# Saccharomyces cerevisiae SPC19 (DASH complex subunit SPC19)

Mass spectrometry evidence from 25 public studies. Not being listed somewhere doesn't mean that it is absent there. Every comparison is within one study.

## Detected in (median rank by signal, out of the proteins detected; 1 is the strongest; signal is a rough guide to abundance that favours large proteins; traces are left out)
- colonies	#1300 of 2500 (1 study)
- cultured cells	#1800 of 4100 (16 studies, middle half 1400 to 2300)

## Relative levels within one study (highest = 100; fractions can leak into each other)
- fractions of cultured cells: 50 kDa filter retentate 100, 30 kDa filter retentate 75, 100 kDa filter retentate 40

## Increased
- nitrogen limitation (C/N 30) vs carbon limitation — Saccharomyces cerevisiae chemostat cultures at dilution rate 0.2 per hour — 1.6-fold (n=2)
- nitrogen limitation (C/N 50) vs carbon limitation — Saccharomyces cerevisiae chemostat cultures at dilution rate 0.2 per hour — 2-fold (n=2)
- nitrogen limitation (C/N 115) vs carbon limitation — Saccharomyces cerevisiae chemostat cultures at dilution rate 0.2 per hour — 2.1-fold (n=2)
- 37 °C for 60 min vs 25 °C, Hsf1-depleted Msn2/4-deleted cells — Saccharomyces cerevisiae cells — 2.1-fold (n=3)
- Hsf1 depletion with Msn2/Msn4 deletion vs wild type, at 42 °C for 60 min — Saccharomyces cerevisiae cells — 2.4-fold (n=3)

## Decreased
- tunicamycin (4 h) vs untreated — wild-type Saccharomyces cerevisiae cells grown in SCD medium — 1.9-fold (n=4)
- pho81 deletion vs wild type, both under phosphate starvation — Saccharomyces cerevisiae W303-derived yeast cells — 1.6-fold (n=3)

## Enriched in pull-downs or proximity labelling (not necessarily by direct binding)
- Sgo1-FLAG pull-down vs untagged control — anti-FLAG pull-downs of Sgo1-6His-3FLAG from benomyl-arrested Saccharomyces cerevisiae cells vs anti-FLAG pull-downs of untagged Sgo1 from benomyl-arrested Saccharomyces cerevisiae cells — 3-fold (n=5)

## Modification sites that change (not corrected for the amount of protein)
- S107 phosphorylation (Q03954): nitrogen starvation vs exponential growth, wild type — Saccharomyces cerevisiae wild-type cells grown in synthetic dextrose complete medium — 1.9-fold lower (n=6)
- S116 phosphorylation (Q03954): starvation vs exponential growth — Saccharomyces cerevisiae BY4741 cells — 4.3-fold lower (n=2)